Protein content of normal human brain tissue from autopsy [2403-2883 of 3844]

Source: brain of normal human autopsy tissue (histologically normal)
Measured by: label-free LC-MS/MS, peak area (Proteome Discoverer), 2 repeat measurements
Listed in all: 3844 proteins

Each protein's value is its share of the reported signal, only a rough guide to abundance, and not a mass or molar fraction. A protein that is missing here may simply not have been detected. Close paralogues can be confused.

gene	description	abundance (ppm)	found in
RASAL1	RasGAP-activating-like protein 1	13	2/2
NBAS	NBAS subunit of NRZ tethering complex	13	2/2
TNPO3	Transportin-3	13	2/2
AKAP7	A-kinase anchor protein 7 isoform gamma	13	1/2
CKAP4	Cytoskeleton-associated protein 4	13	2/2
CSDE1	Cold shock domain-containing protein E1	13	2/2
DOC2A	Double C2-like domain-containing protein alpha	13	2/2
APLP1	Amyloid beta precursor like protein 1	13	2/2
SNX30	Sorting nexin-30	13	2/2
CDV3	Protein CDV3 homolog	13	2/2
AGPAT3	1-acyl-sn-glycerol-3-phosphate acyltransferase gamma	13	2/2
AP3M1	AP-3 complex subunit mu-1	13	1/2
PFKFB3	6-phosphofructo-2-kinase/fructose-2,6-bisphosphatase 3	13	2/2
MAGI2	Membrane-associated guanylate kinase, WW and PDZ domain-containing protein 2	13	2/2
TNS2	Tensin-2	13	1/2
TNS1	Tensin-1	13	1/2
CLIP1	CAP-Gly domain-containing linker protein 1	13	2/2
SLC4A10	Sodium-driven chloride bicarbonate exchanger	13	2/2
SCN5A	Sodium channel protein type 5 subunit alpha	13	1/2
HMGCL	Hydroxymethylglutaryl-CoA lyase, mitochondrial	13	1/2
TIMM13	Mitochondrial import inner membrane translocase subunit Tim13	13	2/2
SERPINF1	Pigment epithelium-derived factor	13	1/2
PPP6R2	Serine/threonine-protein phosphatase 6 regulatory subunit 2	13	2/2
ZYX	Zyxin	13	2/2
SCO1	Protein SCO1 homolog, mitochondrial	13	1/2
RBM27	RNA-binding protein 27	13	1/2
RBM26	RNA-binding protein 26	13	1/2
BRSK1	Serine/threonine-protein kinase BRSK1	13	2/2
MTX1	Metaxin-1	13	2/2
PMVK	Phosphomevalonate kinase	13	2/2
PIK3R2	Phosphatidylinositol 3-kinase regulatory subunit beta	13	2/2
ARFGAP2	ADP-ribosylation factor GTPase-activating protein 2	13	2/2
CHGA	Chromogranin-A	13	2/2
SNRPA	U1 small nuclear ribonucleoprotein A	13	1/2
SNRPB2	U2 small nuclear ribonucleoprotein B''	13	1/2
MFF	Mitochondrial fission factor	13	2/2
VPS13C	Intermembrane lipid transfer protein VPS13C	13	2/2
MYO1D	Unconventional myosin-Id	13	2/2
SLIRP	SRA stem-loop-interacting RNA-binding protein, mitochondrial	13	1/2
SLC27A1	Long-chain fatty acid transport protein 1	13	2/2
UBE2L6	Ubiquitin/ISG15-conjugating enzyme E2 L6	13	2/2
DEK	Protein DEK	12	2/2
TUSC2	Tumor suppressor candidate 2	12	1/2
EIF2S2	Eukaryotic translation initiation factor 2 subunit 2	12	2/2
DDOST	Dolichyl-diphosphooligosaccharide--protein glycosyltransferase 48 kDa subunit	12	2/2
CNPY3	Protein canopy homolog 3	12	1/2
UBAC1	Ubiquitin-associated domain-containing protein 1	12	2/2
ARL15	ADP-ribosylation factor-like protein 15	12	1/2
SERPINB6	Serpin B6	12	2/2
APBA1	Amyloid-beta A4 precursor protein-binding family A member 1	12	2/2
ISYNA1	Inositol-3-phosphate synthase 1	12	2/2
FBL	rRNA 2'-O-methyltransferase fibrillarin	12	2/2
COPS2	COP9 signalosome complex subunit 2	12	2/2
HOMER2	Homer protein homolog 2	12	2/2
NDE1	Nuclear distribution protein nudE homolog 1	12	2/2
ABHD14B	Putative protein-lysine deacylase ABHD14B	12	2/2
NECAB1	N-terminal EF-hand calcium-binding protein 1	12	1/2
RYR1	Ryanodine receptor 1	12	2/2
CRTAC1	Cartilage acidic protein 1	12	2/2
MTOR	Serine/threonine-protein kinase mTOR	12	2/2
NUDCD2	NudC domain-containing protein 2	12	1/2
PTPRN2	Receptor-type tyrosine-protein phosphatase N2	12	2/2
SNX5	Sorting nexin-5	12	2/2
MMAB	Corrinoid adenosyltransferase MMAB	12	2/2
COASY	Bifunctional coenzyme A synthase	12	2/2
KIAA1549L	UPF0606 protein KIAA1549L	12	2/2
SLC27A4	Long-chain fatty acid transport protein 4	12	2/2
VIPAS39	Spermatogenesis-defective protein 39 homolog	12	2/2
PSMA1	Proteasome subunit alpha type-1	12	2/2
F8A1	40-kDa huntingtin-associated protein	12	2/2
LZIC	Protein LZIC	12	2/2
EMD	Emerin	12	2/2
PSME2	Proteasome activator complex subunit 2	12	2/2
SYT12	Synaptotagmin-12	12	2/2
WASHC5	WASH complex subunit 5	12	2/2
MRI1	Methylthioribose-1-phosphate isomerase	12	2/2
KIF3A	Kinesin-like protein KIF3A	12	2/2
BPNT1	3'(2'),5'-bisphosphate nucleotidase 1	12	2/2
SCAMP3	Secretory carrier-associated membrane protein 3	12	2/2
ATP5MJ	ATP synthase F(0) complex subunit j, mitochondrial	12	1/2
HOOK3	Protein Hook homolog 3	12	2/2
SH2D5	SH2 domain-containing protein 5	12	2/2
DTNB	Dystrobrevin beta	12	1/2
DTNA	Dystrobrevin alpha	12	1/2
CLSTN1	Calsyntenin-1	12	2/2
UBQLN4	Ubiquilin-4	12	1/2
SRSF11	Serine/arginine-rich splicing factor 11	12	2/2
JAM2	Junctional adhesion molecule B	12	2/2
ABHD11	sn-1-specific diacylglycerol lipase ABHD11	12	2/2
FCSK	L-fucose kinase	12	2/2
MECR	Enoyl-[acyl-carrier-protein] reductase, mitochondrial	12	1/2
GNS	N-acetylglucosamine-6-sulfatase	12	2/2
UFL1	E3 UFM1-protein ligase 1	12	2/2
OCRL	Inositol polyphosphate 5-phosphatase OCRL	12	2/2
SHANK3	SH3 and multiple ankyrin repeat domains protein 3	12	2/2
SLC9A1	Sodium/hydrogen exchanger 1	12	1/2
MLYCD	Malonyl-CoA decarboxylase, mitochondrial	12	2/2
NEB	Nebulin	12	2/2
AGRN	Agrin	12	2/2
UFC1	Ubiquitin-fold modifier-conjugating enzyme 1	12	2/2
TSPOAP1	Peripheral-type benzodiazepine receptor-associated protein 1	12	1/2
ILVBL	2-hydroxyacyl-CoA lyase 2	12	2/2
EIF3E	Eukaryotic translation initiation factor 3 subunit E	12	2/2
DCAF7	DDB1- and CUL4-associated factor 7	12	2/2
AKR1D1	Aldo-keto reductase family 1 member D1	12	1/2
EPM2AIP1	EPM2A-interacting protein 1	12	2/2
STK26	Serine/threonine-protein kinase 26	12	2/2
TIMM50	Mitochondrial import inner membrane translocase subunit TIM50	12	2/2
MYG1	MYG1 exonuclease	12	2/2
ATAD1	Outer mitochondrial transmembrane helix translocase	12	2/2
SYT7	Synaptotagmin-7	12	2/2
HARS2	Histidine--tRNA ligase, mitochondrial	12	1/2
UQCC2	Ubiquinol-cytochrome c reductase complex assembly factor 2	12	2/2
SPATA20	Spermatogenesis-associated protein 20	11	2/2
CEP170B	Centrosomal protein of 170 kDa protein B	11	2/2
RTN4RL2	Reticulon-4 receptor-like 2	11	2/2
NELL2	Protein kinase C-binding protein NELL2	11	1/2
FAM171A2	Protein FAM171A2	11	2/2
CPEB4	Cytoplasmic polyadenylation element-binding protein 4	11	1/2
MROH1	Maestro heat-like repeat-containing protein family member 1	11	2/2
ATP6V1G1	V-type proton ATPase subunit G 1	11	2/2
APOL2	Apolipoprotein L2	11	2/2
PGAM5	Serine/threonine-protein phosphatase PGAM5, mitochondrial	11	2/2
CAMK4	Calcium/calmodulin-dependent protein kinase type IV	11	2/2
PEF1	Peflin	11	1/2
SPOCK1	Testican-1	11	2/2
PTN	Pleiotrophin	11	2/2
SNTB1	Beta-1-syntrophin	11	2/2
PFKFB4	6-phosphofructo-2-kinase/fructose-2,6-bisphosphatase 4	11	1/2
ARHGEF9	Rho guanine nucleotide exchange factor 9	11	2/2
MSMO1	Methylsterol monooxygenase 1	11	1/2
UBL4A	Ubiquitin-like protein 4A	11	1/2
ADK	Adenosine kinase	11	1/2
HLA-A	HLA class I histocompatibility antigen, A alpha chain	11	2/2
WDR26	WD repeat-containing protein 26	11	2/2
LINGO1	Leucine-rich repeat and immunoglobulin-like domain-containing nogo receptor-interacting protein 1	11	2/2
ARPP19	cAMP-regulated phosphoprotein 19	11	2/2
PTPRN	Receptor-type tyrosine-protein phosphatase-like N	11	2/2
FGR	Tyrosine-protein kinase Fgr	11	1/2
STIM1	Stromal interaction molecule 1	11	2/2
RAB24	Ras-related protein Rab-24	11	1/2
SHPK	Sedoheptulokinase	11	2/2
CRYZL1	Quinone oxidoreductase-like protein 1	11	1/2
STX4	Syntaxin-4	11	2/2
PDK2	[Pyruvate dehydrogenase (acetyl-transferring)] kinase isozyme 2, mitochondrial	11	2/2
NUDT5	ADP-sugar pyrophosphatase	11	2/2
PIK3C3	Phosphatidylinositol 3-kinase catalytic subunit type 3	11	2/2
ASAP1	Arf-GAP with SH3 domain, ANK repeat and PH domain-containing protein 1	11	2/2
NDEL1	Nuclear distribution protein nudE-like 1	11	2/2
PIK3R1	Phosphatidylinositol 3-kinase regulatory subunit alpha	11	2/2
MAP2K6	Dual specificity mitogen-activated protein kinase kinase 6	11	2/2
SIRT5	NAD-dependent protein deacylase sirtuin-5, mitochondrial	11	2/2
KLC3	Kinesin light chain 3	11	2/2
KLC4	Kinesin light chain 4	11	2/2
ATAT1	Alpha-tubulin N-acetyltransferase 1	11	2/2
IPO8	Importin-8	11	2/2
GFOD1	Glucose-fructose oxidoreductase domain-containing protein 1	11	2/2
NOP56	Nucleolar protein 56	11	2/2
LARP4B	La-related protein 4B	11	1/2
CPNE1	Copine-1	11	2/2
ITGB1	Integrin beta-1	11	2/2
PMPCA	Mitochondrial-processing peptidase subunit alpha	11	2/2
EIF2AK2	Interferon-induced, double-stranded RNA-activated protein kinase	11	2/2
SBF2	Myotubularin-related protein 13	11	2/2
CDK17	Cyclin-dependent kinase 17	11	2/2
SLC25A1	Tricarboxylate transport protein, mitochondrial	11	2/2
TCP11L1	T-complex protein 11-like protein 1	11	2/2
SLC39A10	Zinc transporter ZIP10	11	2/2
SCYL1	N-terminal kinase-like protein	11	2/2
TSG101	Tumor susceptibility gene 101 protein	11	2/2
BCAS3	BCAS3 microtubule associated cell migration factor	11	2/2
DRG1	Developmentally-regulated GTP-binding protein 1	11	1/2
TAOK1	Serine/threonine-protein kinase TAO1	11	2/2
GNG5	Guanine nucleotide-binding protein G(I)/G(S)/G(O) subunit gamma-5	11	1/2
SHOC2	Leucine-rich repeat protein SHOC-2	11	2/2
PTPRE	Receptor-type tyrosine-protein phosphatase epsilon	11	2/2
EIF2B3	Translation initiation factor eIF2B subunit gamma	11	2/2
LETMD1	LETM1 domain-containing protein 1	11	2/2
BTBD8	BTB/POZ domain-containing protein 8	11	2/2
PPID	Peptidyl-prolyl cis-trans isomerase D	11	2/2
STUB1	E3 ubiquitin-protein ligase CHIP	11	2/2
STT3A	Dolichyl-diphosphooligosaccharide--protein glycosyltransferase subunit STT3A	11	2/2
HMGCS1	Hydroxymethylglutaryl-CoA synthase, cytoplasmic	11	2/2
DGKQ	Diacylglycerol kinase theta	11	2/2
CENPE	Centromere-associated protein E	11	1/2
FABP7	Fatty acid-binding protein, brain	11	1/2
HSDL1	Inactive hydroxysteroid dehydrogenase-like protein 1	11	2/2
PPP1R2	Protein phosphatase inhibitor 2	11	2/2
CENPV	Centromere protein V	11	2/2
CUL4A	Cullin-4A	11	2/2
ADPRS	ADP-ribosylhydrolase ARH3	11	2/2
ISLR2	Immunoglobulin superfamily containing leucine-rich repeat protein 2	10	2/2
SLC2A13	Proton myo-inositol cotransporter	10	1/2
GYS1	Glycogen [starch] synthase, muscle	10	2/2
SF3A3	Splicing factor 3A subunit 3	10	2/2
PLAA	Phospholipase A-2-activating protein	10	2/2
PPFIA2	Liprin-alpha-2	10	2/2
BRSK2	Serine/threonine-protein kinase BRSK2	10	2/2
GABBR2	Gamma-aminobutyric acid type B receptor subunit 2	10	2/2
SETD7	Histone-lysine N-methyltransferase SETD7	10	2/2
GPC1	Glypican-1	10	2/2
WARS2	Tryptophan--tRNA ligase, mitochondrial	10	1/2
IGLON5	IgLON family member 5	10	1/2
RABL6	Rab-like protein 6	10	2/2
MTMR1	Phosphatidylinositol-3-phosphate phosphatase MTMR1	10	2/2
SEC24A	Protein transport protein Sec24A	10	1/2
OCIAD1	OCIA domain-containing protein 1	10	2/2
FRRS1L	DOMON domain-containing protein FRRS1L	10	2/2
EIF2S1	Eukaryotic translation initiation factor 2 subunit 1	10	1/2
MFSD4A	Major facilitator superfamily domain-containing protein 4A	10	1/2
PFKFB2	6-phosphofructo-2-kinase/fructose-2,6-bisphosphatase 2	10	2/2
SNX9	Sorting nexin-9	10	2/2
CACNA2D2	Voltage-dependent calcium channel subunit alpha-2/delta-2	10	2/2
BTN3A3	Butyrophilin subfamily 3 member A3	10	2/2
SYNJ2BP	Synaptojanin-2-binding protein	10	2/2
STK25	Serine/threonine-protein kinase 25	10	2/2
CPQ	Carboxypeptidase Q	10	2/2
L2HGDH	L-2-hydroxyglutarate dehydrogenase, mitochondrial	10	2/2
EIF4G1	Eukaryotic translation initiation factor 4 gamma 1	10	2/2
MAP6D1	MAP6 domain-containing protein 1	10	2/2
DSP	Desmoplakin	10	2/2
PKP4	Plakophilin-4	10	2/2
GGT7	Glutathione hydrolase 7	10	2/2
MAP7D2	MAP7 domain-containing protein 2	10	2/2
GRM5	Metabotropic glutamate receptor 5	10	2/2
DOCK4	Dedicator of cytokinesis protein 4	10	2/2
TXNDC5	Thioredoxin domain-containing protein 5	10	2/2
DLGAP3	Disks large-associated protein 3	10	2/2
SYBU	Syntabulin	10	1/2
SETD3	Actin-histidine N-methyltransferase	10	2/2
ATP8A2	Phospholipid-transporting ATPase IB	10	2/2
ELMOD1	ELMO domain-containing protein 1	9.9	2/2
STXBP6	Syntaxin-binding protein 6	9.9	1/2
PARVA	Alpha-parvin	9.9	2/2
PARVB	Beta-parvin	9.9	2/2
MEAK7	MTOR-associated protein MEAK7	9.9	2/2
EIF3K	Eukaryotic translation initiation factor 3 subunit K	9.9	1/2
SYNE1	Nesprin-1	9.9	2/2
CUL4B	Cullin-4B	9.8	2/2
WASHC4	WASH complex subunit 4	9.8	2/2
EIF4G3	Eukaryotic translation initiation factor 4 gamma 3	9.8	2/2
CACNA2D3	Voltage-dependent calcium channel subunit alpha-2/delta-3	9.8	2/2
BRCC3	Lys-63-specific deubiquitinase BRCC36	9.8	2/2
CYB5B	Cytochrome b5 type B	9.8	2/2
RBM14	RNA-binding protein 14	9.8	2/2
GPR158	Metabotropic glycine receptor	9.8	2/2
C2CD4C	C2 calcium-dependent domain-containing protein 4C	9.8	2/2
UAP1	UDP-N-acetylhexosamine pyrophosphorylase	9.8	2/2
QNG1	Queuosine 5'-phosphate N-glycosylase/hydrolase	9.7	2/2
EIF3H	Eukaryotic translation initiation factor 3 subunit H	9.7	1/2
VPS33B	Vacuolar protein sorting-associated protein 33B	9.7	2/2
GUCY1A2	Guanylate cyclase soluble subunit alpha-2	9.7	2/2
CCDC43	Coiled-coil domain-containing protein 43	9.7	1/2
PRR36	Proline-rich protein 36	9.7	2/2
DPP6	A-type potassium channel modulatory protein DPP6	9.7	2/2
CCDC47	PAT complex subunit CCDC47	9.7	1/2
GAK	Cyclin-G-associated kinase	9.7	2/2
PRUNE1	Exopolyphosphatase PRUNE1	9.7	2/2
SUOX	Sulfite oxidase, mitochondrial	9.6	2/2
SNAPIN	SNARE-associated protein Snapin	9.6	2/2
NUCB2	Nucleobindin-2	9.6	2/2
SCN1A	Sodium channel protein type 1 subunit alpha	9.6	2/2
AKR1C4	Aldo-keto reductase family 1 member C4	9.6	1/2
MESD	LRP chaperone MESD	9.6	2/2
WDFY1	WD repeat and FYVE domain-containing protein 1	9.6	2/2
SHANK2	SH3 and multiple ankyrin repeat domains protein 2	9.6	2/2
GIPC1	PDZ domain-containing protein GIPC1	9.5	2/2
PRKAR1B	cAMP-dependent protein kinase type I-beta regulatory subunit	9.5	2/2
ACACA	Acetyl-CoA carboxylase 1	9.5	2/2
ZC2HC1A	Zinc finger C2HC domain-containing protein 1A	9.5	2/2
C1QB	Complement C1q subcomponent subunit B	9.5	2/2
BRINP1	BMP/retinoic acid-inducible neural-specific protein 1	9.5	2/2
SPRYD4	SPRY domain-containing protein 4	9.5	2/2
PUF60	Poly(U)-binding-splicing factor PUF60	9.5	2/2
AP3B1	AP-3 complex subunit beta-1	9.4	2/2
MRPS27	Small ribosomal subunit protein mS27	9.4	2/2
PDPK1	3-phosphoinositide-dependent protein kinase 1	9.4	2/2
HNRNPUL1	Heterogeneous nuclear ribonucleoprotein U-like protein 1	9.4	2/2
RPL37A	Large ribosomal subunit protein eL43	9.4	2/2
SMIM13	Small integral membrane protein 13	9.4	2/2
OSBPL10	Oxysterol-binding protein-related protein 10	9.4	2/2
TMEM245	Transmembrane protein 245	9.4	1/2
TAOK2	Serine/threonine-protein kinase TAO2	9.4	1/2
PLEKHA1	Pleckstrin homology domain-containing family A member 1	9.4	2/2
SUMF2	Inactive C-alpha-formylglycine-generating enzyme 2	9.4	2/2
MTMR9	Myotubularin-related protein 9	9.3	2/2
TOP2A	DNA topoisomerase 2-alpha	9.3	1/2
ARFIP2	Arfaptin-2	9.3	2/2
NCK1	SH2/SH3 adapter protein NCK1	9.2	2/2
MON2	Protein MON2 homolog	9.2	2/2
GUF1	Translation factor GUF1, mitochondrial	9.2	2/2
SLC25A23	Mitochondrial adenyl nucleotide antiporter SLC25A23	9.2	2/2
ALDH3A1	Aldehyde dehydrogenase, dimeric NADP-preferring	9.2	2/2
ALDH3B1	Aldehyde dehydrogenase family 3 member B1	9.2	2/2
TNS3	Tensin-3	9.2	2/2
PSMD14	26S proteasome non-ATPase regulatory subunit 14	9.2	1/2
TERF2IP	Telomeric repeat-binding factor 2-interacting protein 1	9.2	1/2
CPM	Carboxypeptidase M	9.1	2/2
RIC8A	Chaperone Ric-8A	9.1	2/2
SPOCD1	SPOC domain-containing protein 1	9.1	2/2
SRPK2	SRSF protein kinase 2	9.1	2/2
FSD1L	FSD1-like protein	9.1	2/2
HECTD3	E3 ubiquitin-protein ligase HECTD3	9.1	2/2
SPATA13	Spermatogenesis-associated protein 13	9.1	1/2
ARHGEF4	Rho guanine nucleotide exchange factor 4	9.1	1/2
ACSS3	Acyl-CoA synthetase short-chain family member 3, mitochondrial	9.1	2/2
MRTFB	Myocardin-related transcription factor B	9	2/2
ITFG1	T-cell immunomodulatory protein	9	2/2
ACACB	Acetyl-CoA carboxylase 2	9	2/2
VWF	von Willebrand factor	9	2/2
CC2D1A	Coiled-coil and C2 domain-containing protein 1A	9	2/2
GSDME	Gasdermin-E	9	2/2
SERPINE2	Glia-derived nexin	9	2/2
SERPINI1	Neuroserpin	9	1/2
NENF	Neudesin	9	2/2
RBP4	Retinol-binding protein 4	9	2/2
TOMM40	Mitochondrial import receptor subunit TOM40 homolog	8.9	1/2
GSTT1	Glutathione S-transferase theta-1	8.9	2/2
PTGR2	Prostaglandin reductase 2	8.9	2/2
PPP1R9A	Neurabin-1	8.9	2/2
GFUS	GDP-L-fucose synthase	8.9	1/2
PLCL2	Inactive phospholipase C-like protein 2	8.9	2/2
TAOK3	Serine/threonine-protein kinase TAO3	8.9	2/2
DMXL1	DmX-like protein 1	8.9	2/2
GORASP2	Golgi reassembly-stacking protein 2	8.8	2/2
FAM171B	Protein FAM171B	8.8	2/2
ATG5	Autophagy protein 5	8.8	2/2
SAMHD1	Deoxynucleoside triphosphate triphosphohydrolase SAMHD1	8.8	2/2
MAIP1	m-AAA protease-interacting protein 1, mitochondrial	8.8	2/2
WAPL	Wings apart-like protein homolog	8.8	2/2
ANP32E	Acidic leucine-rich nuclear phosphoprotein 32 family member E	8.8	1/2
EARS2	Nondiscriminating glutamyl-tRNA synthetase EARS2, mitochondrial	8.8	2/2
TRNT1	CCA tRNA nucleotidyltransferase 1, mitochondrial	8.8	1/2
ZFYVE21	Zinc finger FYVE domain-containing protein 21	8.8	1/2
DDHD2	Triacylglycerol hydrolase DDHD2	8.8	2/2
NT5E	5'-nucleotidase	8.7	2/2
F3	Tissue factor	8.7	2/2
THEM6	Protein THEM6	8.7	2/2
MTMR12	Myotubularin-related protein 12	8.7	2/2
RPS6KA6	Ribosomal protein S6 kinase alpha-6	8.7	2/2
TLK2	Serine/threonine-protein kinase tousled-like 2	8.7	2/2
MAST4	Microtubule-associated serine/threonine-protein kinase 4	8.7	2/2
MAST1	Microtubule-associated serine/threonine-protein kinase 1	8.7	2/2
MAST2	Microtubule-associated serine/threonine-protein kinase 2	8.7	2/2
DMWD	Dystrophia myotonica WD repeat-containing protein	8.7	2/2
VPS11	Vacuolar protein sorting-associated protein 11 homolog	8.7	2/2
MSRA	Mitochondrial peptide methionine sulfoxide reductase	8.7	2/2
ARHGAP23	Rho GTPase-activating protein 23	8.7	2/2
SFXN4	Sideroflexin-4	8.6	1/2
TBK1	Serine/threonine-protein kinase TBK1	8.6	2/2
FAM114A2	Protein FAM114A2	8.6	2/2
GALC	Galactocerebrosidase	8.6	2/2
WDR82	WD repeat-containing protein 82	8.6	2/2
ITIH4	Inter-alpha-trypsin inhibitor heavy chain H4	8.5	2/2
PPOX	Protoporphyrinogen oxidase	8.5	2/2
TMCO1	Calcium load-activated calcium channel	8.5	2/2
ARHGAP21	Rho GTPase-activating protein 21	8.5	2/2
HTRA2	Serine protease HTRA2, mitochondrial	8.5	1/2
ERBIN	Erbin	8.5	2/2
EXOC7	Exocyst complex component 7	8.5	1/2
PRMT1	Protein arginine N-methyltransferase 1	8.5	2/2
ACSF3	Malonate--CoA ligase ACSF3, mitochondrial	8.5	2/2
SHMT2	Serine hydroxymethyltransferase, mitochondrial	8.5	1/2
FUBP3	Far upstream element-binding protein 3	8.5	2/2
ACTL6B	Actin-like protein 6B	8.4	2/2
KIFBP	KIF-binding protein	8.4	2/2
ADGRL3	Adhesion G protein-coupled receptor L3	8.4	2/2
LPCAT4	Lysophospholipid acyltransferase LPCAT4	8.4	2/2
VPS53	Vacuolar protein sorting-associated protein 53 homolog	8.4	2/2
TMEM94	Transmembrane protein 94	8.4	1/2
NT5C2	Cytosolic purine 5'-nucleotidase	8.4	2/2
SDCBP	Syntenin-1	8.4	2/2
RETREG3	Reticulophagy regulator 3	8.4	1/2
NEDD4L	E3 ubiquitin-protein ligase NEDD4-like	8.4	2/2
THNSL1	Threonine synthase-like 1	8.3	2/2
GAPVD1	GTPase-activating protein and VPS9 domain-containing protein 1	8.3	2/2
RPL3L	Ribosomal protein uL3-like	8.3	1/2
LYSMD2	LysM and putative peptidoglycan-binding domain-containing protein 2	8.3	2/2
FRY	Protein furry homolog	8.3	2/2
STRIP1	Striatin-interacting protein 1	8.3	2/2
REPS1	RalBP1-associated Eps domain-containing protein 1	8.3	1/2
RUSF1	RUS family member 1	8.3	2/2
RPA1	Replication protein A 70 kDa DNA-binding subunit	8.3	1/2
ERLEC1	Endoplasmic reticulum lectin 1	8.3	1/2
CCDC93	Coiled-coil domain-containing protein 93	8.3	2/2
FAM3C	Protein FAM3C	8.3	1/2
STAMBP	STAM-binding protein	8.3	2/2
GMPPB	Mannose-1-phosphate guanylyltransferase catalytic subunit beta	8.3	1/2
SORL1	Sortilin-related receptor	8.3	2/2
NEO1	Neogenin	8.2	2/2
SLC4A8	Electroneutral sodium bicarbonate exchanger 1	8.2	2/2
DNAJB11	DnaJ homolog subfamily B member 11	8.2	2/2
MAST3	Microtubule-associated serine/threonine-protein kinase 3	8.2	2/2
CACNG8	Voltage-dependent calcium channel gamma-8 subunit	8.2	2/2
OSBPL9	Oxysterol-binding protein-related protein 9	8.2	2/2
WDR11	WD repeat-containing protein 11	8.2	2/2
MOCS2	Molybdopterin synthase sulfur carrier subunit	8.2	1/2
IGSF1	Immunoglobulin superfamily member 1	8.2	1/2
SDSL	Serine dehydratase-like	8.1	2/2
MCAM	Cell surface glycoprotein MUC18	8.1	2/2
D2HGDH	D-2-hydroxyglutarate dehydrogenase, mitochondrial	8.1	2/2
UBE3B	Ubiquitin-protein ligase E3B	8.1	1/2
SAR1B	Small COPII coat GTPase SAR1B	8.1	2/2
APOC3	Apolipoprotein C-III	8.1	1/2
DPP3	Dipeptidyl peptidase 3	8.1	2/2
SKIC8	Superkiller complex protein 8	8.1	1/2
DPM3	Dolichol-phosphate mannosyltransferase subunit 3	8.1	2/2
MICAL3	[F-actin]-monooxygenase MICAL3	8.1	2/2
TMOD1	Tropomodulin-1	8.1	2/2
SLC25A24	Mitochondrial adenyl nucleotide antiporter SLC25A24	8.1	2/2
SUPT16H	FACT complex subunit SPT16	8.1	2/2
TXNRD2	Thioredoxin reductase 2, mitochondrial	8.1	2/2
NARS2	Asparaginyl-tRNA synthetase	8	1/2
AKTIP	AKT-interacting protein	8	2/2
CACNG2	Voltage-dependent calcium channel gamma-2 subunit	8	2/2
NF1	Neurofibromin	8	2/2
UGT8	2-hydroxyacylsphingosine 1-beta-galactosyltransferase	8	2/2
NUDT2	Bis(5'-nucleosyl)-tetraphosphatase [asymmetrical]	8	2/2
RABGAP1	Rab GTPase-activating protein 1	8	2/2
CAMSAP3	Calmodulin-regulated spectrin-associated protein 3	8	2/2
VPS26C	Vacuolar protein sorting-associated protein 26C	8	1/2
NOL3	Nucleolar protein 3	8	2/2
AKT2	RAC-beta serine/threonine-protein kinase	7.9	1/2
RPS6KB1	Ribosomal protein S6 kinase beta-1	7.9	1/2
RPS6KB2	Ribosomal protein S6 kinase beta-2	7.9	1/2
AKT1	RAC-alpha serine/threonine-protein kinase	7.9	1/2
FAM98A	Protein FAM98A	7.9	2/2
CSNK1D	Casein kinase I isoform delta	7.9	2/2
CAVIN2	Caveolae-associated protein 2	7.9	2/2
TCF25	Ribosome quality control complex subunit TCF25	7.9	2/2
B4GAT1	Beta-1,4-glucuronyltransferase 1	7.9	1/2
ZER1	Protein zer-1 homolog	7.9	2/2
SGSM1	Small G protein signaling modulator 1	7.9	2/2
CEP170	Centrosomal protein of 170 kDa	7.9	2/2
TIAM2	Rho guanine nucleotide exchange factor TIAM2	7.9	2/2
NGEF	Ephexin-1	7.9	2/2
ENPP4	Bis(5'-adenosyl)-triphosphatase ENPP4	7.9	2/2
GOLGA8T	Golgin subfamily A member 8T	7.9	1/2
CLEC16A	Protein CLEC16A	7.9	1/2
LCMT1	Leucine carboxyl methyltransferase 1	7.9	1/2
UBLCP1	Ubiquitin-like domain-containing CTD phosphatase 1	7.8	2/2
LGMN	Legumain	7.8	1/2
GBE1	1,4-alpha-glucan-branching enzyme	7.8	2/2
SCN8A	Sodium channel protein type 8 subunit alpha	7.8	2/2
MRPS23	Small ribosomal subunit protein mS23	7.8	2/2
CCDC90B	Coiled-coil domain-containing protein 90B, mitochondrial	7.8	1/2
METTL26	Methyltransferase-like 26	7.8	2/2
SLC44A1	Choline transporter-like protein 1	7.8	1/2
GVINP1	Interferon-induced very large GTPase 1	7.8	1/2
CBR4	3-oxoacyl-[acyl-carrier-protein] reductase	7.8	2/2
INPP5A	Inositol polyphosphate-5-phosphatase A	7.8	1/2
PHKA2	Phosphorylase b kinase regulatory subunit alpha, liver isoform	7.7	1/2
PHKA1	Phosphorylase b kinase regulatory subunit alpha, skeletal muscle isoform	7.7	1/2
PSMD9	26S proteasome non-ATPase regulatory subunit 9	7.7	1/2
IBA57	Iron-sulfur cluster assembly factor IBA57, mitochondrial	7.7	2/2
LPCAT1	Lysophosphatidylcholine acyltransferase 1	7.7	2/2
SERINC1	Serine incorporator 1	7.7	1/2
TP53BP1	TP53-binding protein 1	7.6	2/2
GLG1	Golgi apparatus protein 1	7.6	2/2
KCNAB1	Voltage-gated potassium channel subunit beta-1	7.6	1/2
FEM1A	Protein fem-1 homolog A	7.6	1/2
MRPS34	Small ribosomal subunit protein mS34	7.6	2/2
SRRM2	Serine/arginine repetitive matrix protein 2	7.6	2/2
MYO6	Unconventional myosin-VI	7.6	2/2
ASMTL	Probable bifunctional dTTP/UTP pyrophosphatase/methyltransferase protein	7.6	2/2
RANBP6	Ran-binding protein 6	7.6	2/2
FMN2	Formin-2	7.6	2/2
NPLOC4	Nuclear protein localization protein 4 homolog	7.5	2/2
C1orf198	Uncharacterized protein C1orf198	7.5	2/2
MOB2	MOB kinase activator 2	7.5	1/2
DOCK5	Dedicator of cytokinesis protein 5	7.5	2/2
AGPS	Alkyldihydroxyacetonephosphate synthase, peroxisomal	7.5	2/2
HSD17B11	Estradiol 17-beta-dehydrogenase 11	7.5	2/2
SYAP1	Synapse-associated protein 1	7.5	1/2
OSBPL11	Oxysterol-binding protein-related protein 11	7.5	2/2
PRSS3	Trypsin-3	7.5	1/2
PLEKHB1	Pleckstrin homology domain-containing family B member 1	7.5	1/2
TRAPPC1	Trafficking protein particle complex subunit 1	7.5	2/2
SSBP1	Single-stranded DNA-binding protein, mitochondrial	7.5	2/2
TMEM167A	Protein kish-A	7.4	1/2
SF3B2	Splicing factor 3B subunit 2	7.4	2/2